## Ighmbp2 (DNA-binding protein SMUBP-2) in Rattus norvegicus

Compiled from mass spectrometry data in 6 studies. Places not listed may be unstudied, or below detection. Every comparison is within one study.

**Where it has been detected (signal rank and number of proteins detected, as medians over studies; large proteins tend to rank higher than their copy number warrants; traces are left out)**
  spinal cord | #2500 of 6000 (2 studies, 2100 to 2800)
  right ventricle | #3600 of 5300 (1 study)
  heart | #4100 of 6700 (1 study)
  left ventricle | #3700 of 5400 (1 study)
  right atrium | #3900 of 5700 (1 study)
  left atrium | #3800 of 5600 (1 study)
  frontal cortex | #4600 of 6700 (1 study)
  neurointermediate lobe of pituitary | #5300 of 7800 (1 study)